## Uncharacterized protein (LOC100739218) in Sus scrofa

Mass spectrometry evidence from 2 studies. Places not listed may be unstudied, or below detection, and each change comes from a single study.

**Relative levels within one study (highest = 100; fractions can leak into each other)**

jejunum 100, proximal colon 25, distal colon 19

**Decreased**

saliva of weaned male Large White piglets | meningitis caused by Streptococcus suis vs healthy | 3x (n=10)

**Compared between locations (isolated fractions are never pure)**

gastrointestinal mucus of adult pig | jejunum vs proximal colon | 3.9x higher (n=3)